## Rattus norvegicus Bis(5'-adenosyl)-triphosphatase (Fhit)

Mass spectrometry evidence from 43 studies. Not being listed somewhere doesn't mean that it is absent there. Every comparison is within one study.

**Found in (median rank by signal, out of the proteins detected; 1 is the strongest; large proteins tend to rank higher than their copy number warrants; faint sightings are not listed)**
- spinal cord [#1200 of 5500 (4 studies, 190 to 2400)]
- kidney tubules [#1400 of 5900 (1 study)]
- cerebral cortex [#1300 of 3900 (1 study)]
- glomerulus [#1700 of 6200 (1 study)]
- nucleus accumbens [#1800 of 5900 (2 studies, 930 to 2700)]
- heart left ventricle [#1500 of 3900 (1 study)]
- left ventricle [#1800 of 5400 (1 study)]
- right ventricle [#1800 of 5300 (1 study)]
- liver [#1700 of 4200 (4 studies, 1200 to 2900)]
- left atrium [#2100 of 5600 (1 study)]
- spinal dorsal horn [#1100 of 1700 (1 study)]
- medial prefrontal cortex [#1900 of 4500 (1 study)]
- medial amygdala [#1900 of 4500 (1 study)]
- hippocampus [#2000 of 4400 (7 studies, 1400 to 2600)]
- visual cortex [#1300 of 1900 (1 study)]
- cerebellar white matter [#2100 of 4900 (1 study)]
- right atrium [#2300 of 5700 (1 study)]
- heart [#2000 of 4400 (7 studies, 1200 to 2600)]
- brain [#1700 of 3100 (6 studies, 1300 to 2000)]
- neocortex [#1800 of 3300 (1 study)]
- lateral septum [#2100 of 3800 (1 study)]
- neurointermediate lobe of pituitary [#3000 of 7400 (2 studies, 2300 to 3600)]
- kidney [#2200 of 4000 (6 studies, 1500 to 2700)]
- testis [#2400 of 4400 (2 studies, 2100 to 2700)]
- frontal cortex [#2700 of 5800 (2 studies, 1400 to 4100)]
- cerebellum molecular layer [#2700 of 5100 (1 study)]
- trigeminal ganglion [#3000 of 4800 (1 study)]

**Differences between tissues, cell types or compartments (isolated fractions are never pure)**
- lung vs kidney — Rattus norvegicus — 2.6× lower (n=4)